**bioA, Adenosylmethionine-8-amino-7-oxononanoate aminotransferase in Staphylococcus aureus [Q2FVJ6]**

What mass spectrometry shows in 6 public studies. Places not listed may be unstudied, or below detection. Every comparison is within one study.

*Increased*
• ciprofloxacin-resistant Staphylococcus aureus (strain NCTC 8325 background); A549 cell infection environment vs TSB medium: 2.4-fold (n=3)
• Staphylococcus aureus USA300 JE2 strains grown in Mueller-Hinton broth; monensin-resistant mutant 3 vs susceptible parent strain: 2-fold (n=2)
• Staphylococcus aureus USA300 JE2 strains grown in Mueller-Hinton broth; monensin-resistant mutant 4 vs susceptible parent strain: 2.9-fold (n=2)
• Staphylococcus aureus USA300 Lac (JE2) cells; 6 µM L15 (5 h) vs DMSO: 7.7-fold (n=4)
• cells of Staphylococcus aureus USA300 LAC grown in TSB; 16 h vs 3 h of growth: 10-fold (n=4)
• Staphylococcus aureus JE2 (MRSA) cultures grown on agar; growth on bovine serum vs growth on BHI: 10-fold (n=5)

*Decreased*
• Staphylococcus aureus cultures exposed to acidic DMEM; pknB deletion vs wild type: quantified only in wild type (n=4)
• Staphylococcus aureus JE2 (MRSA) cultures grown on agar; growth in milk vs growth on bovine serum: 5.5-fold (n=5)